## Sodium channel modifier 1 (SCNM1) in Homo sapiens [Q9BWG6]

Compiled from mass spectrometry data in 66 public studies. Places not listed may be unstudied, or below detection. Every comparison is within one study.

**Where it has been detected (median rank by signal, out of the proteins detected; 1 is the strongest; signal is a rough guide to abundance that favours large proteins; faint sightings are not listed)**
- lymphoma cell lines  #3600 of 9100 (1 study)
- A375 cells  #3100 of 6800 (3 studies, 2600 to 5100)
- KM12 cells  #3800 of 6700 (1 study)
- Ramos cells  #4000 of 6800 (1 study)
- MFM223 and MDA-MB-231 cells  #4200 of 6900 (1 study)
- Flp-In T-REx 293 cells  #4600 of 8300 (1 study)
- SK-N-BE(2) cells  #3900 of 6000 (1 study)
- MD55A3 cells  #4500 of 7700 (1 study)
- HEK293 cells  #4800 of 8500 (8 studies, middle half 4400 to 5300)
- Flp-In 293 cells  #4600 of 7700 (1 study)
- HEK293T cells  #4600 of 7500 (6 studies, 3700 to 6000)
- cancer cell lines  #4600 of 7300 (1 study)
- THP-1 cells  #4400 of 6700 (2 studies)
- OV81.2 cells  #4600 of 7200 (1 study)
- induced pluripotent stem cells  #5100 of 8000 (1 study)
- HEK293 Flp-In cells  #5300 of 8400 (1 study)
- SW480 cells  #5400 of 8500 (1 study)
- HMC3 cells  #5300 of 8200 (1 study)
- D283 Med cells  #6000 of 9600 (1 study)
- LP-1 cells  #5500 of 8100 (1 study)
- trophectoderm-like cells  #5700 of 8600 (1 study)
- 1321N1 cells  #7000 of 11000 (1 study)
- prostate cancer cells  #6600 of 9600 (1 study)
- MDA-MB-468 cells  #7300 of 11000 (1 study)

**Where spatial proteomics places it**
- nucleus  NCI-H1568 cells, NCI-H1975 cells, NCI-H727 cells

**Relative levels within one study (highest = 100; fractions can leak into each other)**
- haematopoietic and lymphoid cancer cell lines 100, autonomic ganglia cancer cell lines 42, esophagus cancer cell lines 35, stomach cancer cell lines 32, down to thyroid cancer cells 13
- HCC1187 cells 100, HCC70 cells 69, MCF7 cells 62, SK-BR-3 cells 56, down to HCC1937 cells 52
- HCC1599 cells 100, HCC2157 cells 49, MDA-MB-468 cells 48, BT-549 cells 38, down to MDA-MB-231 cells 31

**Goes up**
- ancestral SARS-CoV-2 (7 days) vs UV-inactivated ancestral virus, in human Calu-3 lung adenocarcinoma cells: 1.4-fold (n=3)
- ancestral SARS-CoV-2 (7 days) vs not infected, in human Calu-3 lung adenocarcinoma cells: 1.3-fold (n=3)
- alpha variant SARS-CoV-2 (7 days) vs not infected, in human Calu-3 lung adenocarcinoma cells: 1.4-fold (n=3)
- covalent PIN1 inhibitor CL41 vs DMSO, in cultured human cells: 1.5-fold (n=2)
- CB039 (24 h) vs DMSO, in human HCT-116 colon cancer cells: 1.8-fold (n=4)
- MG132 vs untreated, in wild type, in cytosolic fraction of human HEK293 cells: 2.1-fold (n=3)
- hypoxia (1% O2, 1 week) vs normoxia (21% O2), in human HEK293 wild-type cells: 5.9-fold (n=3)
- MG132 vs DMSO in complete medium, in human HEK293T cells: 3.2-fold (n=4)
- MLN4924 vs DMSO in complete medium, in human HEK293T cells: 1.9-fold (n=4)
- MG132 vs DMSO in cysteine-free medium, in human HEK293T cells: 3.5-fold (n=4)
- MLN4924 vs DMSO in cysteine-free medium, in human HEK293T cells: 1.9-fold (n=4)
- elesclomol with CuCl2 vs vehicle (DMSO), in human HT-1080 fibrosarcoma cells: 2.4-fold (n=3)
- 8 uM Bortezomib (4 h) vs untreated, proliferative cells, in human IMR90 lung fibroblasts: 1.9-fold (n=4)
- 8 uM Bortezomib (4 h) vs untreated, senescent cells, in human IMR90 lung fibroblasts: 2.2-fold (n=4)
- MALAT1 knockdown vs negative control, in human LM3 hepatocellular carcinoma cells: quantified only in MALAT1 knockdown (n=3)
- large cell neuroendocrine carcinoma vs adenocarcinoma, in early-stage non-small cell lung cancer tumours: 1.3-fold (n=10)
- hydroxychloroquine vs water control, in human MIA PaCa-2 pancreatic cancer cells: quantified only in HCQ (n=3)
- 3 nM carfilzomib (16 h) vs DMSO, in human OPM2 multiple myeloma cells: 1.4-fold (n=3)
- DON vs untreated, in human U1 promonocytic cells latently infected with HIV-1: 1.3-fold (n=3)
- temozolomide for 3 days vs untreated, in human U251 glioblastoma cells under continuous temozolomide treatment: 2.9-fold (n=5)
- temozolomide for 6 days vs untreated, in human U251 glioblastoma cells under continuous temozolomide treatment: 2.8-fold (n=5)
- temozolomide for 10 days vs untreated, in human U251 glioblastoma cells under continuous temozolomide treatment: 2-fold (n=5)
- temozolomide for 21 days vs untreated, in human U251 glioblastoma cells under continuous temozolomide treatment: 2-fold (n=5)

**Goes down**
- gefitinib (48 h) vs untreated, both with control siRNA, in human A431 epidermoid carcinoma cells: 1.3-fold (n=3)
- A. baumannii outer membrane vesicles (100 μg/ml, 3 h) vs PBS, in human A549 lung epithelial cells: 1.7-fold (n=5)
- serum starvation (0.01% FBS, 1 day) vs complete medium, in proliferative early-passage human IMR90 lung fibroblasts: quantified only in untreated (n=3)
- day 1 vs day 0 of neuronal differentiation, in H9 human embryonic stem cells differentiating into induced neurons by NGN2 induction: 1.5-fold (n=2)
- day 2 vs day 0 of neuronal differentiation, in H9 human embryonic stem cells differentiating into induced neurons by NGN2 induction: 1.8-fold (n=2)
- day 4 vs day 0 of neuronal differentiation, in H9 human embryonic stem cells differentiating into induced neurons by NGN2 induction: 1.8-fold (n=2)
- day 6 vs day 0 of neuronal differentiation, in H9 human embryonic stem cells differentiating into induced neurons by NGN2 induction: 2-fold (n=2); this study has 3 more such comparisons
- day 7 of neuronal induction vs undifferentiated iPSCs, in human iPSC-derived cells carrying doxycycline-inducible NGN2, cultured feeder-free: quantified only in iPSC (n=3)
- day 17 of differentiation vs day 0, in human induced pluripotent stem cells differentiated into keratinocytes in culture: 1.6-fold (n=5)
- day 13 of differentiation vs day 0 iPSCs, in human Ff-I01 iPSCs differentiated into hepatocyte-like cells in 2D culture: 2.1-fold (n=3)
- day 21 of differentiation vs day 0 iPSCs, in human Ff-I01 iPSCs differentiated into hepatocyte-like cells in 2D culture: 2.6-fold (n=3)
- pitavastatin (24 h) vs DMSO, in LacZ-expressing cells, in chronically BRAF-inhibitor adapted human K029A melanoma cells: 1.3-fold (n=3)
- tamoxifen-resistant (TAMR) vs parental, both serum-starved and unstimulated, in human MCF7 breast cancer cells: 2.1-fold (n=3)
- palbociclib (24 h) vs DMSO, in human MM.1S multiple myeloma cells: 1.4-fold (n=2)
- YKL-06-102 (24 h) vs DMSO, in human MM.1S multiple myeloma cells: 1.4-fold (n=2)
- hypoxia vs normoxia, both at pH 7.4, in human SW1222 colorectal cancer cells: 1.9-fold (n=3)
- hypoxia vs normoxia, both at pH 6.4, in human SW1222 colorectal cancer cells: 2.1-fold (n=3)
- 2% DMSO vs N2B27 medium without DMSO, in human naive pluripotent stem cells differentiated in 2D culture toward trophectoderm: 2-fold

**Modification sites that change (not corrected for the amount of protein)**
- K157 acetylation (Q9BWG6): MS-275 (3 µM, 24 h) vs untreated, in human HAP1 cells: 1.6-fold lower (n=3)
- S126 phosphorylation (Q9BWG6): DYRK1B-SFB overexpression (doxycycline, 36 h) vs DYRK1B control line, in human RPE1 epithelial cells: 1.3-fold lower (n=2)
- S183 phosphorylation (Q9BWG6): hypoxia and glucose deprivation vs normoxia and glucose-replete, in human 5637 bladder cancer cells: 1.9-fold lower (n=3)
- S219 phosphorylation (Q9BWG6): hypoxia and glucose deprivation vs normoxia and glucose-replete, in human 5637 bladder cancer cells: quantified only in 5637 normoxia (n=3)